# Metabolites in mouse colon after saline infusion without irradiation (negative-mode LC-MS)

Colons from unirradiated, saline-infused control mice in an iron-overload and radiation study were extracted in methanol, acetonitrile and water. The extracts were analysed by reversed-phase LC-MS in negative ion mode, which favours organic acids, fatty acids and phosphorylated metabolites.

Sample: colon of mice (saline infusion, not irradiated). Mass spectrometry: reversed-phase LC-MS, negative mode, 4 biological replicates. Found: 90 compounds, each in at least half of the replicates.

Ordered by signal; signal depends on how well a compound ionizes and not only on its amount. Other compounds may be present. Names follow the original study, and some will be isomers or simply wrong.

- Lactic acid
- Stearic acid
- Phosphate
- FA 18:2
- Ascorbic acid
- FA 18:1
- Palmitic acid
- Uric acid
- Malic acid
- FA 20:4
- FA 16:1
- Uracil
- Glucose
- Dihomo-gamma-linolenic acid
- Citric acid
- Docosahexaenoic acid
- Pyrophosphate
- Quinolinic acid
- FA 18:3
- Pelargonic acid
- Myristic acid
- UMP
- N-Acetylneuraminic acid
- Succinic acid
- Pyruvic acid
- EPA
- Dehydroascorbic acid
- Fumaric acid
- GMP
- Itaconic acid
- Phosphodimethylethanolamine
- Caprylic acid
- Glycerol 3-phosphate
- Docosapentaenoic acid
- Caproic acid
- ADP-ribose
- Heptanoic acid
- 2-Phosphoglyceric acid or 3-Phosphoglyceric acid
- ADP
- 2-Hydroxyglutaric acid
- trans-4-Hydroxyproline
- Arabitol or Xylitol or Ribitol
- Capric acid
- 5,6-Dihydrothymine
- Lauric acid
- 2-Oxoglutaric acid
- Ribose 1-phosphate
- Sedoheptulose 1-phosphate
- S-Glutathionylcysteine
- Glyceraldehyde 3-phosphate or Dihydroxyacetone phosphate
- gamma-Glutamyltaurine
- Mannitol or Sorbitol
- Allantoin
- Butyric acid
- UDP-glucose
- 4-Pyridoxic acid
- Glucuronic acid
- CMP-N-acetylneuraminic acid
- FA 14:1
- Fructose 1,6-bisphosphate
- UDP
- N-Glycolylneuraminic acid
- Ribose
- Sphinganine 1-phosphate
- Dodecanedioic acid
- Rhamnose
- Cystathionine
- N-Acetylglucosamine
- UDP-glucuronic acid
- Phosphoenolpyruvic acid
- ATP
- Valeric acid
- Thymine
- gamma-Glutamylglutamine
- 2-Aminomuconic acid
- Adenylosuccinic acid
- 3-Sulfocatechol
- 2-Oxoglutaramic acid
- Indolepyruvic acid
- Indole-3-acetic acid
- S1P
- UTP
- Oxaloacetic acid
- 6-Phosphogluconic acid
- 6-Phosphogluconolactone
- GDP
- CDP
- Maltose or Sucrose
- 3-Methyldioxyindole
- 1,3-Bisphosphoglyceric acid

Ascorbate is prominent, which is expected because mice make their own vitamin C. Compounds such as rhamnose and 3-sulfocatechol probably come from gut microbes or diet rather than host tissue.